Zinc finger protein 180 (Zfp180) in Mus musculus

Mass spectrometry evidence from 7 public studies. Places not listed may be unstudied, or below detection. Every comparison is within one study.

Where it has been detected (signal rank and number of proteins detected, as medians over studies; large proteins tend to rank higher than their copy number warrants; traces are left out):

  pancreas [rank 4000 of 7900 (1 study)]
  hepatoma cells [rank 5700 of 8600 (1 study)]
  lung [rank 6100 of 9700 (1 study)]

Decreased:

  GATA-2 -77 enhancer mutant vs wild type — FACS-sorted blood progenitor cells from mice — 2.4-fold (n=3)
  CD3/CD28 activation for 24 h vs non-stimulated, empty vector — primary CD4+ T cells from mice transduced with an empty vector — 1.8-fold (n=4)
  wild-type Citrobacter rodentium infection vs uninfected — intestinal epithelial cells isolated from the colon of mice — 1.4-fold (n=2)
  IgE and IL-4 vs untreated — cultured primary mouse mast cells — 1.8-fold (n=4)
  IgE, IL-4 and IL-33 vs untreated — cultured primary mouse mast cells — 1.5-fold (n=4)